## Dynein light intermediate chain (dync1li1), Danio rerio

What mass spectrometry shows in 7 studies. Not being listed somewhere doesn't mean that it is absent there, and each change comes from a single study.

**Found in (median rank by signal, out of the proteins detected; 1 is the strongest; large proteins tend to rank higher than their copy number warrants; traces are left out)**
- eye	#1000 of 2700 (1 study)
- ventricle	#1900 of 5000 (1 study)
- PAC2 cells	#2200 of 6400 (1 study)
- atrium	#2100 of 5300 (1 study)
- embryo	#1900 of 3800 (1 study)
- larval trunk	#2900 of 5700 (1 study)
- liver	#3400 of 5200 (1 study)

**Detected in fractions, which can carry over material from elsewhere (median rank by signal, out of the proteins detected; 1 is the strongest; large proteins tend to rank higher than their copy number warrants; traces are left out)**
- lens, cortex	#440 of 1600 (1 study)